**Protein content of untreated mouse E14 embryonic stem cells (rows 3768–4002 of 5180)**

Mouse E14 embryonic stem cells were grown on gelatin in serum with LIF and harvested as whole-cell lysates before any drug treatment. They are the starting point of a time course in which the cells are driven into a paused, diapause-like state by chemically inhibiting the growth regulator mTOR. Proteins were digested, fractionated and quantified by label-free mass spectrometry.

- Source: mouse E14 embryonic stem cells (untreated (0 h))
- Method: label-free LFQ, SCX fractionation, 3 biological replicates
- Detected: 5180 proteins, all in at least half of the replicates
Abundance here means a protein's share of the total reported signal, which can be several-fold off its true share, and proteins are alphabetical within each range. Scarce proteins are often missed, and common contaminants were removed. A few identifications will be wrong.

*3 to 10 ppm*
Alanyl-tRNA editing protein Aarsd1 (Aarsd1); ATP-dependent translocase ABCB1 (Abcb1b); BRISC complex subunit Abraxas 2 (Abraxas2); Acyl-CoA dehydrogenase family member 10 (Acad10); Acyl-CoA-binding domain-containing protein 5 (Acbd5); Alpha-actinin-3 (Actn3); Actin-related protein 6 (Actr6); ADAM metallopeptidase with thrombospondin type 1 motif 17 (Adamts17); ADP-dependent glucokinase (Adpgk); Mitochondrial inner membrane m-AAA protease component AFG3L1 (Afg3l1); GTP:AMP phosphotransferase AK3, mitochondrial (Ak3); RAC-beta serine/threonine-protein kinase (Akt2); Aldehyde dehydrogenase X, mitochondrial (Aldh1b1).
Alpha-1,3/1,6-mannosyltransferase ALG2 (Alg2); Dolichyl-phosphate beta-glucosyltransferase (Alg5); tRNA (carboxymethyluridine(34)-5-O)-methyltransferase ALKBH8 (Alkbh8); AP-1 complex subunit mu-2 (Ap1m2); AP-3 complex subunit sigma-1 (Ap3s1); AP-4 complex subunit beta-1 (Ap4b1); Arginine and glutamate-rich protein 1 (Arglu1); Rho GTPase-activating protein 11A (Arhgap11a); Rho GTPase-activating protein 19 (Arhgap19); Rho GTPase-activating protein 21 (Arhgap21); E3 ubiquitin-protein ligase ARIH2 (Arih2); Activating signal cointegrator 1 complex subunit 2 (Ascc2); Ubiquitin-like protein ATG12 (Atg12).
Expressed sequence AU018091 (AU018091); Aurora kinase A (Aurka); Biogenesis of lysosome-related organelles complex 1 subunit 1 (Bloc1s1); BolA-like protein 1 (Bola1); Calpain-2 catalytic subunit (Capn2); Coiled-coil domain-containing protein 137 (Ccdc137); Coiled-coil domain-containing protein 86 (Ccdc86); Cell division control protein 45 homolog (Cdc45); Cyclin-dependent kinase 17 (Cdk17); Centromere protein U (Cenpu); Centrin-2 (Cetn2); Probable cytosolic iron-sulfur protein assembly protein CIAO1 (Ciao1); Claspin (Clspn).
Conserved oligomeric Golgi complex subunit 1 (Cog1); COMM domain-containing protein 7 (Commd7); Cysteine-rich protein 1 (Crip1); Peroxisomal carnitine O-octanoyltransferase (Crot); C-terminal-binding protein 1 (Ctbp1); CTD small phosphatase-like protein 2 (Ctdspl2); CTP synthase 2 (Ctps2); Lysosomal protective protein (Ctsa); Cathepsin F (Ctsf); Cathepsin Z (Ctsz); Protein CUSTOS (Custos); Cytochrome P450 20A1 (Cyp20a1); Deoxyhypusine synthase (Dhps).
Pre-mRNA-splicing factor ATP-dependent RNA helicase DHX16 (Dhx16); DIS3-like exonuclease 2 (Dis3l2); Rho GTPase-activating protein 7 (Dlc1); DnaJ homolog subfamily C member 3 (Dnajc3); Histone-lysine N-methyltransferase, H3 lysine-79 specific (Dot1l); Protein DPCD (Dpcd); Dipeptidyl peptidase 9 (Dpp9); Ribonuclease 3 (Drosha); E2F-associated phosphoprotein (Eapp); Eukaryotic translation initiation factor 4 gamma 3 (Eif4g3); Engulfment and cell motility protein 1 (Elmo1); Endoplasmic reticulum membrane protein complex subunit 7 (Emc7); Echinoderm microtubule-associated protein-like 2 (Eml2).
Epoxide hydrolase 1 (Ephx1); Epsin-2 (Epn2); Splicing factor ESS-2 homolog (Ess2); Protein FAM193B (Fam193b); F-box and leucine-rich repeat protein 18 (Fbxl18); F-box/WD repeat-containing protein 11 (Fbxw11); Squalene synthase (Fdft1); Ferrochelatase, mitochondrial (Fech); Flotillin-1 (Flot1); Forkhead box protein O1 (Foxo1); FAD-dependent oxidoreductase domain-containing protein 1 (Foxred1); Protein FRA10AC1 homolog (Fra10ac1); Galactose mutarotase (Galm).
Glutamine amidotransferase-like class 1 domain-containing protein 1 (Gatd1); GRIP and coiled-coil domain-containing protein 1 (Gcc1); Gametogenetin-binding protein 2 (Ggnbp2); Gap junction alpha-1 protein (Gja1); Alpha-galactosidase A (Gla); Golgi-associated plant pathogenesis-related protein 1 (Glipr2); Predicted gene 14399 (Gm14399); Predicted gene 17067 (Gm17067); Glia maturation factor gamma (Gmfg); Guanine nucleotide-binding protein subunit alpha-11 (Gna11); Guanine nucleotide-binding protein G(s) subunit alpha isoforms XLas (Gnas); Glucosamine-6-phosphate deaminase 2 (Gnpda2); Golgin subfamily A member 5 (Golga5).
General transcription factor IIIC, polypeptide 3 (Gtf3c3); Translation factor Guf1, mitochondrial (Guf1); HCLS1-associated protein X-1 (Hax1); HEAT repeat-containing protein 5B (Heatr5b); Helicase-like transcription factor (Hltf); High mobility group protein 2-like 1 (Hmgxb4); Interleukin-6 receptor subunit beta (Il6st); U3 small nucleolar ribonucleoprotein protein IMP4 (Imp4); Type II inositol 1,4,5-trisphosphate 5-phosphatase (Inpp5b); Integrator complex subunit 10 (Ints10); Iron-sulfur cluster assembly 1 homolog, mitochondrial (Isca1); Iron-sulfur cluster assembly 2 homolog, mitochondrial (Isca2); KAT8 regulatory NSL complex subunit 1 (Kansl1).
Histone acetyltransferase KAT8 (Kat8); Lysine-specific demethylase 5A (Kdm5a); Kinesin light chain 2 (Klc2); Krueppel-like factor 4 (Klf4); Kelch-like protein 22 (Klhl22); Small kinetochore-associated protein (Knstrn); LIM domain only 7 (Lmo7); Leucine-rich repeat and calponin homology domain-containing protein 1 (Lrch1); Leucine-rich repeat flightless-interacting protein 2 (Lrrfip2); Latexin (Lxn); Melanoma-associated antigen D1 (Maged2); Alpha-mannosidase 2C1 (Man2c1); Microtubule-associated protein 1A (Map1a).
Dual specificity mitogen-activated protein kinase kinase 7 (Map2k7); MAP kinase-activated protein kinase 2 (Mapkapk2); Mediator of RNA polymerase II transcription subunit 4 (Med4); Ubiquitin carboxyl-terminal hydrolase MINDY-3 (Mindy3); Misshapen-like kinase 1 (Mink1/Tnik); Protein AF-10 (Mllt10); Target of rapamycin complex subunit LST8 (Mlst8); MRG/MORF4L-binding protein (Mrgbp); Large ribosomal subunit protein uL24m (Mrpl24); Large ribosomal subunit protein mL43 (Mrpl43); Small ribosomal subunit protein bS1m (Mrps28); Mitochondrial peptide methionine sulfoxide reductase (Msra); Myotubularin-related protein 12 (Mtmr12).
Phosphatidylinositol-3,5-bisphosphate 3-phosphatase MTMR2 (Mtmr2); Phosphatidylinositol-3,5-bisphosphate 3-phosphatase MTMR3 (Mtmr3); Myotubularin-related protein 9 (Mtmr9); N-acylneuraminate-9-phosphatase (Nanp); Nuclear cap-binding protein subunit 2 (Ncbp2); NADH dehydrogenase [ubiquinone] 1 alpha subcomplex subunit 11 (Ndufa11); NADH dehydrogenase [ubiquinone] 1 alpha subcomplex subunit 3 (Ndufa3); NADH dehydrogenase [ubiquinone] 1 alpha subcomplex assembly factor 4 (Ndufaf4); Adaptin ear-binding coat-associated protein 2 (Necap2); Neurofilament heavy polypeptide (Nefh); Nucleoside diphosphate kinase homolog 7 (Nme7); NPC intracellular cholesterol transporter 1 (Npc1); Non-structural maintenance of chromosomes element 4 (Nsmce4a).
Nuclear speckle splicing regulatory protein 1 (Nsrp1); N-terminal Xaa-Pro-Lys N-methyltransferase 1 (Ntmt1); Obscurin-like protein 1 (Obsl1); Opioid growth factor receptor (Ogfr); Oxidoreductase NAD-binding domain-containing protein 1 (Oxnad1); Serine/threonine-protein kinase PAK 1 (Pak1); PAN2-PAN3 deadenylation complex catalytic subunit Pan2 (Pan2); Protein mono-ADP-ribosyltransferase PARP14 (Parp14); Pre-B-cell leukemia transcription factor 2 (Pbx2); Polycomb group RING finger protein 2 (Pcgf2); Prenylcysteine oxidase 1 (Pcyox1); Protein disulfide-isomerase A5 (Pdia5); Protein pelota homolog (Pelo).
Histone lysine demethylase PHF8 (Phf8); Pleckstrin homology-like domain family A member 2 (Phlda2); Pleckstrin homology domain-containing family F member 1 (Plekhf1); DNA-directed RNA polymerase I subunit RPA43 (Polr1f); DNA-directed RNA polymerases I, II, and III subunit RPABC4 (Polr2k); Protein phosphatase 1 regulatory subunit 21 (Ppp1r21); Neurabin-2 (Ppp1r9b); Serine/threonine-protein phosphatase 2A catalytic subunit beta isoform (Ppp2cb); Protein kinase C delta type (Prkcd); Proline rich 14-like (Prr14l); Pentatricopeptide repeat-containing protein 2, mitochondrial (Ptcd2); Prostaglandin reductase 2 (Ptgr2); Protein-tyrosine kinase 2-beta (Ptk2b).
Receptor-type tyrosine-protein phosphatase F (Ptprf); Securin (Pttg1); UPF0489 protein C5orf22 homolog (Q8BGC1); Ras-related protein Rab-31 (Rab31); Rab GTPase-binding effector protein 1 (Rabep1); E3 ubiquitin-protein ligase RAD18 (Rad18); Helicase ARIP4 (Rad54l2); Rap1 GTPase-GDP dissociation stimulator 1 (Rap1gds1); Retinoic acid receptor gamma (Rarg); Riboflavin kinase (Rfk); Ribonuclease T2-B (Rnaset2b/Rnaset2a); E3 ubiquitin-protein ligase RNF138 (Rnf138); E3 ubiquitin-protein ligase RNF14 (Rnf14).
E3 ubiquitin-protein ligase RNF213 (Rnf213); Rho-associated protein kinase 1 (Rock1); Ribose-5-phosphate isomerase (Rpia); Ras-related GTP-binding protein C (Rragc); RWD domain-containing protein 4 (Rwdd4); Selenide, water dikinase 2 (Sephs2); SH3 domain-binding protein 1 (Sh3bp1); Endophilin-B2 (Sh3glb2); Homeobox protein SIX4 (Six4); SKA complex subunit 1 (Ska1); Transcription factor Sp2 (Sp2); Spindle and centriole-associated protein 1 (Spice1); Translocon-associated protein subunit gamma (Ssr3).
STING ER exit protein (Steep1); Striatin-interacting protein 1 (Strip1); Histone-lysine N-methyltransferase SUV39H2 (Suv39h2); tRNA (guanosine(18)-2'-O)-methyltransferase TARBP1 (Tarbp1); Protein TASOR 2 (Tasor2); T-box transcription factor TBX3 (Tbx3); Tudor domain-containing protein 3 (Tdrd3); Serine/threonine-protein kinase tousled-like 2 (Tlk2); Protein TMED8 (Tmed8); Transmembrane protein 131 (Tmem131); Trinucleotide repeat-containing gene 6B protein (Tnrc6b); Activating signal cointegrator 1 (Trip4); Gamma-tubulin complex component 3 (Tubgcp3).
S-adenosyl-L-methionine-dependent tRNA 4-demethylwyosine synthase TYW1 (Tyw1); Uveal autoantigen with coiled-coil domains and ankyrin repeats (Uaca); UDP-N-acetylhexosamine pyrophosphorylase (Uap1); Ubiquitin conjugation factor E4 A (Ube4a); UPF3 regulator of nonsense transcripts homolog B (yeast) (Upf3b); Ubiquinol-cytochrome c reductase complex assembly factor 6 (Uqcc6); Cytochrome b-c1 complex subunit 6, mitochondrial (Uqcrh); Uroporphyrinogen-III synthase (Uros); Valine--tRNA ligase, mitochondrial (Vars2); Vacuolar protein-sorting-associated protein 25 (Vps25); Vacuolar protein sorting-associated protein 41 homolog (Vps41); Vacuolar protein sorting-associated protein 53 homolog (Vps53); Vacuolar protein sorting-associated protein 72 homolog (Vps72).
von Willebrand factor A domain-containing protein 8 (Vwa8); WASH complex subunit 3 (Washc3); WD repeat domain phosphoinositide-interacting protein 3 (Wdr45b); Zinc finger CCHC domain-containing protein 10 (Zcchc10); Zinc finger CCHC domain-containing protein 3 (Zcchc3); Palmitoyltransferase ZDHHC13 (Zdhhc13); AN1-type zinc finger protein 1 (Zfand1); Zinc finger, C3H1-type containing (Zfc3h1); Zinc finger protein 646 (Zfp646); Zinc finger protein 219 (Znf219); Zinc finger protein 330 (Znf330); Zinc finger protein 346 (Znf346); Zinc finger protein 609 (Znf609).
Zinc finger and SCAN domain containing protein 4F (Zscan4f/Zscan4c).